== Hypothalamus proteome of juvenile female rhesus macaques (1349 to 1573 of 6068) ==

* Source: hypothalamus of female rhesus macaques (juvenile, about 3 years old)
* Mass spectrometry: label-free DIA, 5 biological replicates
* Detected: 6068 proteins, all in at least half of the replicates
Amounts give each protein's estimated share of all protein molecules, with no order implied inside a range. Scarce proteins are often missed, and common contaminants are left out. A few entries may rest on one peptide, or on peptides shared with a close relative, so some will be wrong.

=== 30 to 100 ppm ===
gene or accession	protein id	protein
A0A1D5Q0R1	A0A1D5Q0R1	
A0A1D5Q422	A0A1D5Q422	
A0A1D5Q4F9	A0A1D5Q4F9	
A0A1D5Q4G7	A0A1D5Q4G7	
A0A1D5Q7X4	A0A1D5Q7X4	
A0A1D5Q8T7	A0A1D5Q8T7	
A0A1D5QF56	A0A1D5QF56	
A0A1D5QG35	A0A1D5QG35	
A0A1D5QKE0	A0A1D5QKE0	
A0A1D5QQW6	A0A1D5QQW6	
A0A1D5QSY6	A0A1D5QSY6	
A0A1D5QUQ5	A0A1D5QUQ5	
A0A1D5QXN2	A0A1D5QXN2	
A0A1D5QY71	A0A1D5QY71	
A0A1D5R0R4	A0A1D5R0R4	
A0A1D5R0S2	A0A1D5R0S2	
A0A1D5R3E6	A0A1D5R3E6	
A0A1D5R7H0	A0A1D5R7H0	
A0A1D5R913	A0A1D5R913	
A0A1D5R9W7	A0A1D5R9W7	
A0A1D5RD80	A0A1D5RD80	
A0A1D5RD87	A0A1D5RD87	
A0A1D5RDX6	A0A1D5RDX6	
A0A1D5RFG9	A0A1D5RFG9	
A0A1D5RG25	A0A1D5RG25	
A0A1D5RHG2	A0A1D5RHG2	
A0A1D5RJF7	A0A1D5RJF7	
ABHD12	F7HK08	Lysophosphatidylserine lipase ABHD12
ACADS	F6TRA8	Short-chain specific acyl-CoA dehydrogenase, mitochondrial
ACAN	F6ZXF7	Aggrecan core protein
ADK	F6Z1Q1	Adenosine kinase
AHRR	H9EN72	Programmed cell death protein 6
AKR7L	F7FSG0	Aldo-keto reductase family 7, member A2 (aflatoxin aldehyde reductase)
AP3S1	F6QF98	AP-3 complex subunit sigma-1
ARAP1	A0A1D5QD94	Phosphodiesterase
ARL2	H9ESA6	ADP-ribosylation factor-like protein 2
ARL8B	F7F1D7	ADP-ribosylation factor-like protein 8B
ASS1	H9ESN2	Argininosuccinate synthase
ATAT1	F7BQ00	Alpha-tubulin N-acetyltransferase 1
ATP5MJ	F7CEF1	ATP synthase membrane subunit j
ATP6V1G1	F6Z8T3	V-type proton ATPase subunit G
BCL2L13	G7N374	Bcl-2-like protein 13
CAT	G7NDL6	Catalase
CD99L2	H9ZE70	CD99 antigen-like protein 2
CDH13	A0A1D5QWS5	Cadherin-13
CEPT1	F7HL54	Choline/ethanolaminephosphotransferase 1
CHCHD6	A0A1D5Q786	Coiled-coil-helix-coiled-coil-helix domain containing 6
CISD2	F6URX4	CDGSH iron-sulfur domain-containing protein 2
CMTM5	A0A1D5QBQ3	CKLF like MARVEL transmembrane domain containing 5
CNTNAP2	F6QIU9	Contactin associated protein 2
COL4A2	F6X897	Collagen type IV alpha 2 chain
COL6A3	F7AG82	Collagen type VI alpha 3 chain
COPS2	H9G1W2	COP9 signalosome complex subunit 2
COPS3	G7NJ13	COP9 signalosome complex subunit 3
COPS6	F6YPF9	COP9 signalosome complex subunit 6
COPS7A	F6X4K2	COP9 signalosome complex subunit 7a
CORO1C	F6UBA0	Coronin
CSDE1	F6VGQ4	Cold shock domain-containing protein E1
CTBP2	F7ERU1	C-terminal-binding protein 2
CTNNA2	F7A9R5	Catenin alpha-2
CZIB	F6SJD2	CXXC motif containing zinc binding protein
DDOST	A0A1D5QM14	Dolichyl-diphosphooligosaccharide--protein glycosyltransferase 48 kDa subunit
DIP2B	G7N6Z1	Disco interacting B
DNA2	A0A1D5QWC5	DNA replication ATP-dependent helicase/nuclease DNA2
DNAJB1	H9FTU6	DnaJ heat shock protein family (Hsp40) member B1
DNPEP	H9Z081	Aspartyl aminopeptidase
DPP3	G7NC55	Dipeptidyl peptidase 3
DTNA	A0A1D5Q0U9	Dystrobrevin
DYNC1I2	H9FQT8	Cytoplasmic dynein 1 intermediate chain 2
DYNC1LI2	A0A1D5RCQ6	Dynein light intermediate chain
DYNLT3	F6X6W3	Dynein light chain Tctex-type 3
EGK_01033	G7MIC5	Syntaxin-binding protein 3
EGK_03970	G7N7R5	Acyl-CoA synthetase short-chain family member 3, mitochondrial
EGK_04303	G7N627	CAP-Gly domain-containing protein
EGK_06335	G7NDJ4	Very-long-chain 3-oxoacyl-CoA reductase
EGK_06529	G7NE04	Tripeptidyl-peptidase 1
EGK_10960	G7NME5	Ig-like domain-containing protein
EGK_11518	G7MKY6	MARVEL domain-containing protein
EGK_12449	G7NPI8	DnaJ homolog subfamily A member 3, mitochondrial
EGK_12957	G7NQN4	Peptidase S1 domain-containing protein
EGK_15287	G7MQ76	Alpha-L-fucosidase
EGK_18323	G7MYI6	Enhancer of rudimentary homolog
EGK_18751	G7N0M9	Leucine-rich glioma-inactivated protein 3
EGK_18791	G7N0R3	Onconeuronal antigen Ma2
EGK_19529	G7N1R7	Putative G-protein coupled receptor 158
EGK_19771	G7N299	DUF4605 domain-containing protein
ELAVL1	F7HS28	ELAV-like protein
ENOPH1	G7MSX5	Enolase-phosphatase E1
EPM2AIP1	A0A1D5QGL5	EPM2A interacting protein 1
EPRS	I0FPX4	Bifunctional glutamate/proline--tRNA ligase
EXOC4	G7MME5	Exocyst complex component Sec8
F6PU89	F6PU89	
F6QED1	F6QED1	
F6R5H2	F6R5H2	
F6RW81	F6RW81	
F6TG20	F6TG20	
F6WCP0	F6WCP0	
F6YH87	F6YH87	
F6Z6Q9	F6Z6Q9	
F6ZD52	F6ZD52	
F7DE36	F7DE36	
F7FM98	F7FM98	
F7GF27	F7GF27	
F7HMJ1	F7HMJ1	
F7HQL2	F7HQL2	
F7HS59	F7HS59	Uncharacterized protein
F7HUG3	F7HUG3	
FAM162A	A0A1D5QW58	Protein FAM162A
FAM82A2	H9ZAR0	Regulator of microtubule dynamics protein 3
FARSA	A0A1D5Q1V6	Phenylalanine--tRNA ligase alpha subunit
FGA	A0A1D5QWA9	Fibrinogen alpha chain
FGB	F6UZ87	Fibrinogen beta chain
FLNA	H9FRS8	Filamin-A isoform 2
FN3K	F6TWG7	protein-ribulosamine 3-kinase
FN3KRP	F7FYS5	protein-ribulosamine 3-kinase
G6PD	H9ESN5	Glucose-6-phosphate 1-dehydrogenase
G7N6Y5	G7N6Y5	Glycerol-3-phosphate dehydrogenase [NAD(+)]
GGCT	F7E821	Gamma-glutamylcyclotransferase
GLRX3	F7HH37	Glutaredoxin-3
GMPR2	F7FUX6	GMP reductase
GNB5	F7H6T7	Guanine nucleotide-binding protein subunit beta-5
GNE	A0A1D5Q9K1	Bifunctional UDP-N-acetylglucosamine 2-epimerase/N-acetylmannosamine kinase
GSPT1	A0A1D5QHP9	G1 to S phase transition 1
GSS	F7EMC7	Glutathione synthetase
H9H2V9	H9H2V9	Ig-like domain-containing protein
HAPLN4	A0A1D5QQ66	Hyaluronan and proteoglycan link protein 4
HARS2	G7MUZ3	histidine--tRNA ligase
HDGFL3	H9FV36	HDGF like 3
HNRNPUL2	H9YV99	Heterogeneous nuclear ribonucleoprotein U-like protein 2
HSP90AA1	H9F7Z4	Heat shock protein HSP 90-alpha isoform 2
HYOU1	A0A1D5QH14	Hypoxia up-regulated protein 1
ILF2	F7HGD2	Interleukin enhancer-binding factor 2
IPO7	F7H1R6	Importin 7
IQSEC2	A0A1D5QE91	IQ motif and Sec7 domain ArfGEF 2
ISOC1	H9ESJ6	Isochorismatase domain-containing protein 1
KCNMA1	F7GZH7	Calcium-activated potassium channel subunit alpha-1
KYAT3	F6UIB5	Kynurenine--oxoglutarate transaminase 3
LBHD2	A0A1D5QZI1	LBH domain containing 2
LGI1	F7GS70	Leucine-rich glioma-inactivated protein 1
LOC706087	F7HDP3	40S ribosomal protein S12
LOC706480	A0A1D5Q8B6	Nucleosome assembly protein 1-like 1
LOC714514	A0A1D5QCC0	Complement C3
LOC719242	F7BSX3	Large ribosomal subunit protein eL20
LRP1	H9EMK7	Prolow-density lipoprotein receptor-related protein 1
MACROD1	H9F507	MACRO domain-containing protein 1
MAP1LC3A	A0A1D5QDJ4	Microtubule associated protein 1 light chain 3 alpha
MAP2K2	F7BMT0	Dual specificity mitogen-activated protein kinase kinase 2
MAP4K4	H9ZFJ9	non-specific serine/threonine protein kinase
MAP7D1	H9FWZ1	MAP7 domain-containing protein 1
MATR3	H9EME9	Matrin-3
MBLAC2	H9YVK9	Acyl-coenzyme A thioesterase MBLAC2
MLC1	A0A1D5Q1N9	Membrane protein MLC1
MOAP1	H9H5R3	Modulator of apoptosis 1
MTX2	A0A1D5QU50	Metaxin-2
MUT	H9FUQ7	Methylmalonyl-CoA mutase, mitochondrial
MYO18A	F6RJB0	Unconventional myosin-XVIIIa
NCEH1	F6PMM4	Neutral cholesterol ester hydrolase 1
ND6	A0A088CE65	NADH-ubiquinone oxidoreductase chain 6
NDUFAF3	F6VXY8	NADH dehydrogenase [ubiquinone] 1 alpha subcomplex assembly factor 3
NINJ2	F6R428	Ninjurin 2
NMT1	A0A1D5QTZ0	Glycylpeptide N-tetradecanoyltransferase
OPLAH	H9EVC4	5-oxoprolinase
OXR1	F7DKR5	Oxidation resistance protein 1
PACSIN2	H9FPE9	Protein kinase C and casein kinase substrate in neurons protein 2 isoform B
PCCA	A0A1D5Q3G9	Propionyl-CoA carboxylase alpha chain, mitochondrial
PDAP1	F7BKG0	PDGFA associated protein 1
PDCD5	F6S8R2	Programmed cell death protein 5
PDE1B	F7H8D5	Phosphodiesterase
PFKL	H9FVT0	ATP-dependent 6-phosphofructokinase
PGAP1	A0A1D5RB00	GPI inositol-deacylase
PIR	F6S6S2	Pirin
PLCD1	G7MJ18	Phospholipase C delta 1
PLD1	F7FFF4	Phospholipase
PPFIA3	G7NLM7	Liprin-alpha-3
PPM1A	A0A1D5QCM8	Protein phosphatase 1A
PPME1	F7HS20	Protein phosphatase methylesterase 1
PRKCA	H9EMT3	Protein kinase C
PRKCB	F7BYI4	Protein kinase C
PRKRA	H9G158	Interferon-inducible double-stranded RNA-dependent protein kinase activator A
PRMT5	H9FNP7	Protein arginine N-methyltransferase 5
PSMC4	F7HIL8	26S proteasome regulatory subunit 6B
PSMD11	G7NGU5	26S proteasome non-ATPase regulatory subunit 11
RAB1A	F7E770	RAB1A, member RAS onco family
RAB22A	F7H676	RAB22A, member RAS onco family
RAB3GAP2	F7GDQ3	RAB3 GTPase activating non-catalytic protein subunit 2
RGN	F7CQV0	Regucalcin
RIC8B	A0A1D5R7C0	Synembryn
ROGDI	F7EM13	Protein rogdi homolog
RPL13	F7ES75	60S ribosomal protein L13
RPL27	F7GZ82	60S ribosomal protein L27
RPL38	G7NGL5	Large ribosomal subunit protein eL38
RPL5	A0A1D5R2X3	Large ribosomal subunit protein uL18
RTCB	F7HFI7	RNA-splicing ligase RtcB homolog
SBF1	F7EE40	SET binding factor 1
SCAMP3	F6TUP0	Secretory carrier-associated membrane protein
SCN2B	G7NCB5	Sodium channel regulatory subunit beta-2
SGTA	F7FGF5	Small glutamine-rich tetratricopeptide repeat-containing protein alpha
SHISA4	F6TZ63	Shisa family member 4
SLC12A2	H9FYQ0	Solute carrier family 12 member 2
SND1	G7MMA3	Staphylococcal nuclease domain-containing protein
SNRPD2	G7NMY8	Small nuclear ribonucleoprotein Sm D2
SNX1	F6QIL5	Sorting nexin-1
SPR	F6YUE9	Sepiapterin reductase
STUB1	H9FNL3	E3 ubiquitin-protein ligase CHIP
TECR	H9F221	Very-long-chain enoyl-CoA reductase
THTPA	A0A1D5QKN1	Thiamine-triphosphatase
TJP2	I0FWI9	Tight junction protein 2
TMED10	A0A1D5R1P2	Transmembrane emp24 domain-containing protein 10
TMX4	F7HDA1	Thioredoxin related transmembrane protein 4
TOM1	F6QK45	Target of myb1 membrane trafficking protein
TOMM5	F7F1V8	Mitochondrial import receptor subunit TOM5 homolog isoform 1
TSN	A0A1D5Q6F0	Translin
TWF1	A0A1D5QYB1	Twinfilin-1
TXNRD2	F6Q9R7	thioredoxin-disulfide reductase (NADPH)
U2SURP	F7H294	U2 snRNP-associated SURP motif-containing protein
UBXN6	F6VEF6	UBX domain-containing protein 6
UFC1	H9ELX9	Ubiquitin-fold modifier-conjugating enzyme 1
WASF1	G7MQW9	Wiskott-Aldrich syndrome protein family member
WDR37	F6ZVS7	WD repeat-containing protein 37
WIBG	G7N7A4	Partner of Y14 and mago isoform 1
XPNPEP1	F6UTX4	Xaa-Pro aminopeptidase 1
XPO4	F7A687	Exportin-4
ZNF12	A0A1D5QVC2	Zinc finger protein 12
ZYG11B	G7MH10	Protein zyg-11 homolog B
ZYX	H9ZDD0	Zyxin